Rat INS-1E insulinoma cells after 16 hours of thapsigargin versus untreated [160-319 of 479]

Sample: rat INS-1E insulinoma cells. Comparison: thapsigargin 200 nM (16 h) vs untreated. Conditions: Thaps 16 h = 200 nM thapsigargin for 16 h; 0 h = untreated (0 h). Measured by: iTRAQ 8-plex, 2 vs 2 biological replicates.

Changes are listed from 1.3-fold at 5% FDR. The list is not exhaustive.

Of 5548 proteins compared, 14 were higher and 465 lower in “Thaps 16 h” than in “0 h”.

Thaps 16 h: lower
• LOC100910646 Protein LOC100910646 | 2x, 2/2 agree
• Serinc1 Serine incorporator 1 | 2x, 2/2 agree
• Ptprt Protein Ptprt | 2x, 2/2 agree
• Nptx1 Neuronal pentraxin-1 | 2x, 2/2 agree
• Fads2 Acyl-CoA 6-desaturase | 2x, 2/2 agree
• Mrfap1 MORF4 family-associated protein 1 | 1.9x, 2/2 agree
• Pdss1 Protein Pdss1 | 1.9x, 2/2 agree
• Phf17 PHD finger protein 17 (Predicted), isoform CRA_a | 1.9x, 2/2 agree
• Ubr7 Protein Ubr7 | 1.9x, 2/2 agree
• Grpel2 GrpE protein homolog | 1.9x, 2/2 agree
• Pwwp3a PWWP domain-containing DNA repair factor 3A | 1.9x, 2/2 agree
• Gtse1 Protein Gtse1 | 1.9x, 2/2 agree
• C2cd4b Protein C2cd4b | 1.9x, 2/2 agree
• Ubl5 Protein Ubl5 | 1.9x, 2/2 agree
• Fnip1 Protein Fnip1 | 1.9x, 2/2 agree
• Eral1 GTPase Era, mitochondrial | 1.9x, 2/2 agree
• Timm23 Protein LOC100362432 | 1.9x, 2/2 agree
• Krt7 Keratin complex 2, basic, gene 7, isoform CRA_a | 1.9x, 2/2 agree
• Serpini1 Neuroserpin | 1.9x, 2/2 agree
• Dsg2 Protein Dsg2 | 1.9x, 2/2 agree
• Kdm5c Protein Kdm5c | 1.9x, 2/2 agree
• Pdcl Phosducin-like protein | 1.9x, 2/2 agree
• Rrm1 Ribonucleoside-diphosphate reductase | 1.9x, 2/2 agree
• Gad1 Glutamate decarboxylase 1 | 1.9x, 2/2 agree
• Morf4l2 Mortality factor 4-like protein 2 | 1.9x, 2/2 agree
• Nptxr Neuronal pentraxin receptor | 1.9x, 2/2 agree
• Fam20c FAM20C | 1.9x, 2/2 agree
• Ntm Neurotrimin | 1.9x, 2/2 agree
• Tyms Thymidylate synthase | 1.9x, 2/2 agree
• Usp20 Ubiquitin carboxyl-terminal hydrolase | 1.8x, 2/2 agree
• Galnt10 Polypeptide N-acetylgalactosaminyltransferase 10 | 1.8x, 2/2 agree
• Bsg Basigin | 1.8x, 2/2 agree
• Fbxo3 F-box only protein 3 | 1.8x, 2/2 agree
• Fbxl16 F-box/LRR-repeat protein 16 | 1.8x, 2/2 agree
• LOC686860 Protein LOC686860 | 1.8x, 2/2 agree
• Dnajc12 DnaJ homolog subfamily C member 12 | 1.8x, 2/2 agree
• Soga1 Protein Soga1 | 1.8x, 2/2 agree
• Ndel1 Nuclear distribution protein nudE-like 1 | 1.8x, 2/2 agree
• Evpl Envoplakin (Predicted) | 1.8x, 2/2 agree
• Nusap1 Nucleolar and spindle associated protein 1 (Predicted), isoform CRA_a | 1.8x, 2/2 agree
• Sec14l1 Protein Sec14l1 | 1.8x, 2/2 agree
• Tapbp Protein Tapbp | 1.8x, 2/2 agree
• Nedd4 E3 ubiquitin-protein ligase NEDD4 | 1.8x, 2/2 agree
• Baz2a Protein Baz2a | 1.8x, 2/2 agree
• Dda1 Protein Dda1 | 1.8x, 2/2 agree
• Mthfs 5,10-methenyltetrahydrofolate synthetase (5-formyltetrahydrofolate cyclo-ligase) | 1.8x, 2/2 agree
• Ntn1 Netrin-1 | 1.8x, 2/2 agree
• Cdc45 CDC45 cell division cycle 45-like (S. cerevisiae) | 1.8x, 2/2 agree
• Cfl2 Cofilin 2, muscle (Predicted), isoform CRA_b | 1.8x, 2/2 agree
• Slc8a2 Sodium/calcium exchanger 2 | 1.8x, 2/2 agree
• B4galnt1 Beta-1,4 N-acetylgalactosaminyltransferase 1 | 1.8x, 2/2 agree
• Alkbh7 Protein Alkbh7 | 1.8x, 2/2 agree
• C3 Complement C3 | 1.7x, 2/2 agree
• Lamb1 Protein Lamb1 | 1.7x, 2/2 agree
• Med13 Protein Med13 | 1.7x, 2/2 agree
• Gprasp1 G protein-coupled receptor associated sorting protein 1 | 1.7x, 2/2 agree
• LOC100911204 Protein LOC100911204 | 1.7x, 2/2 agree
• Zfp385a Protein Zfp385a | 1.7x, 2/2 agree
• Armcx3 Armadillo repeat-containing X-linked protein 3 | 1.7x, 2/2 agree
• Acss2 Acyl-CoA synthetase short-chain family member 2 (Predicted) | 1.7x, 2/2 agree
• Incenp Inner centromere protein (Predicted) | 1.7x, 2/2 agree
• Plk1 Serine/threonine-protein kinase PLK1 | 1.7x, 2/2 agree
• Ankrd46 Ankyrin repeat domain-containing protein 46 | 1.7x, 2/2 agree
• Smoc1 Protein Smoc1 | 1.7x, 2/2 agree
• Rbbp7 Histone-binding protein RBBP7 | 1.7x, 2/2 agree
• Gse1 Protein Gse1 | 1.7x, 2/2 agree
• Rgs19 Regulator of G-protein signaling 19 | 1.7x, 2/2 agree
• Bace2 Beta-secretase 2 | 1.7x, 2/2 agree
• Vstm2l Protein Vstm2l | 1.7x, 2/2 agree
• Nsd1 Nuclear receptor binding SET domain protein 1 (Predicted), isoform CRA_a | 1.7x, 2/2 agree
• Asb13 Ankyrin repeat and SOCS box-containing 13 (Predicted), isoform CRA_b | 1.7x, 2/2 agree
• Setd8 Histone methyltransferase Pr-set7/Set8 | 1.7x, 2/2 agree
• Ankrd52 Protein Ankrd52 | 1.7x, 2/2 agree
• Cobl Protein cordon-bleu | 1.7x, 2/2 agree
• Rit2 GTP-binding protein Rit2 | 1.7x, 2/2 agree
• Slco3a1 Solute carrier organic anion transporter family member 3A1 | 1.7x, 2/2 agree
• Apmap Adipocyte plasma membrane-associated protein | 1.7x, 2/2 agree
• Lamc1 Protein Lamc1 | 1.7x, 2/2 agree
• Prrc2b Protein Prrc2b | 1.7x, 2/2 agree
• Trim26 Tripartite motif-containing protein 26 | 1.7x, 2/2 agree
• Ripor1 Rho family-interacting cell polarization regulator 1 | 1.7x, 2/2 agree
• Ids Protein Ids | 1.7x, 2/2 agree
• LOC100909836 Protein LOC100909836 | 1.7x, 2/2 agree
• Zc3hav1 RCG27903, isoform CRA_b | 1.7x, 2/2 agree
• Mex3c Protein Mex3c | 1.7x, 2/2 agree
• Cdca5 Protein Cdca5 | 1.7x, 2/2 agree
• Cnnm3 Protein Cnnm3 | 1.7x, 2/2 agree
• Wdr6 tRNA (34-2'-O)-methyltransferase regulator WDR6 | 1.7x, 2/2 agree
• Rnf112 RING finger protein 112 | 1.7x, 2/2 agree
• Pcp4 Calmodulin regulator protein PCP4 | 1.7x, 2/2 agree
• Ppl Periplakin (Predicted) | 1.7x, 2/2 agree
• Frmd8 FERM domain-containing protein 8 | 1.7x, 2/2 agree
• Chka Choline kinase alpha | 1.7x, 2/2 agree
• Arid3a Arid3a protein | 1.7x, 2/2 agree
• Topors Protein Topors | 1.7x, 2/2 agree
• Poglut3 Protein O-glucosyltransferase 3 | 1.7x, 2/2 agree
• Sh3bgr SH3 domain-binding glutamic acid-rich-like protein | 1.7x, 2/2 agree
• Grsf1 Protein Grsf1 | 1.7x, 2/2 agree
• Lpcat1 Lysophosphatidylcholine acyltransferase 1 | 1.6x, 2/2 agree
• Csnk1e Casein kinase 1 epsilon | 1.6x, 2/2 agree
• Med12 Protein Med12 | 1.6x, 2/2 agree
• Ptgs1 Prostaglandin G/H synthase 1 | 1.6x, 2/2 agree
• LOC100911660 Protein Hells | 1.6x, 2/2 agree
• Rrbp1 Protein Rrbp1 | 1.6x, 2/2 agree
• Ldlr Low density lipoprotein receptor, isoform CRA_a | 1.6x, 2/2 agree
• Brd7 Bromodomain containing 7 (Predicted) | 1.6x, 2/2 agree
• Acox1 Acyl-coenzyme A oxidase | 1.6x, 2/2 agree
• Dlgap5 Dlgap5 protein | 1.6x, 2/2 agree
• Dpp6 Dipeptidyl aminopeptidase-like protein 6 | 1.6x, 2/2 agree
• Prr14l Protein Prr14l | 1.6x, 2/2 agree
• Mark4 Protein Mark4 | 1.6x, 2/2 agree
• Tmem2 Protein Tmem2 | 1.6x, 2/2 agree
• Rgs3 Regulator of G-protein signalling 3, isoform CRA_b | 1.6x, 2/2 agree
• Ptk7 Protein Ptk7 | 1.6x, 2/2 agree
• Hirip3 Protein Hirip3 | 1.6x, 2/2 agree
• Uggt1 UDP-glucose:glycoprotein glucosyltransferase 1 | 1.6x, 2/2 agree
• Cdh2 Cadherin-2 | 1.6x, 2/2 agree
• Parvb Protein Parvb | 1.6x, 2/2 agree
• RGD1309926 Protein RGD1309926 | 1.6x, 2/2 agree
• Neu1 Neuraminidase 1 | 1.6x, 2/2 agree
• Phax Phosphorylated adapter RNA export protein | 1.6x, 2/2 agree
• Ptprf RCG50226, isoform CRA_a | 1.6x, 2/2 agree
• Nom1 Protein Nom1 | 1.6x, 2/2 agree
• Pin4 Protein Pin4 | 1.6x, 2/2 agree
• Kdm4b Protein Kdm4b | 1.6x, 2/2 agree
• Hydin Protein Hydin | 1.6x, 2/2 agree
• Asb3 Protein Asb3 | 1.6x, 2/2 agree
• Amz2 Archaemetzincin-2 | 1.6x, 2/2 agree
• Atf7 Activating transcription factor 7 (Predicted), isoform CRA_a | 1.6x, 2/2 agree
• Tex30 Protein Tex30 | 1.6x, 2/2 agree
• Vrk3 Protein Vrk3 | 1.6x, 2/2 agree
• LOC680039 Protein LOC680039 | 1.6x, 2/2 agree
• Mkln1 Muskelin | 1.6x, 2/2 agree
• Herc2 Hect (Homologous to the E6-AP (UBE3A) carboxyl terminus) domain and RCC1 (CHC1)-like domain (RLD) 2 (Predicted) | 1.6x, 2/2 agree
• Etnk1 Ethanolamine kinase 1 (Predicted) | 1.6x, 2/2 agree
• Nqo1 NAD(P)H dehydrogenase [quinone] 1 | 1.6x, 2/2 agree
• Cyth2 Cytohesin-2 | 1.6x, 2/2 agree
• Igf2r Insulin-like growth factor 2 receptor, isoform CRA_b | 1.6x, 2/2 agree
• Cmip Protein Cmip | 1.6x, 2/2 agree
• B3gnt1 Protein B3gnt1 | 1.6x, 2/2 agree
• Sptbn4 Protein Sptbn4 | 1.6x, 2/2 agree
• Tgfb2 Transforming growth factor beta-2 proprotein | 1.6x, 2/2 agree
• Lppr3 Lipid phosphate phosphatase-related protein type 3 | 1.6x, 2/2 agree
• Zc3h15 Zinc finger CCCH domain-containing protein 15 | 1.6x, 2/2 agree
• Aldoc Fructose-bisphosphate aldolase C | 1.6x, 2/2 agree
• Zfp516 Protein Zfp516 | 1.5x, 2/2 agree
• Tpbgl Protein Gm4980 | 1.5x, 2/2 agree
• Slc4a2 Anion exchange protein 2 | 1.5x, 2/2 agree
• Irs2 Protein Irs2 | 1.5x, 2/2 agree
• Clptm1l Protein Clptm1l | 1.5x, 2/2 agree
• St3gal5 Lactosylceramide alpha-2,3-sialyltransferase | 1.5x, 2/2 agree
• Cdc42ep4 CDC42 effector protein (Rho GTPase binding) 4 (Predicted), isoform CRA_a | 1.5x, 2/2 agree
• Csrp2 Cysteine and glycine-rich protein 2 | 1.5x, 2/2 agree
• Fndc3b Protein Fndc3b | 1.5x, 2/2 agree
• Ptpn4 Tyrosine-protein phosphatase non-receptor type | 1.5x, 2/2 agree
• Cyp51a1 Lanosterol 14-alpha demethylase | 1.5x, 2/2 agree
• Mef2d Myocyte-specific enhancer factor 2D | 1.5x, 2/2 agree
• Gprasp2 Protein Gprasp2 | 1.5x, 2/2 agree
• Brpf3 Bromodomain and PHD finger containing, 3 (Predicted) | 1.5x, 2/2 agree
• Atp8b1 Phospholipid-transporting ATPase IC | 1.5x, 2/2 agree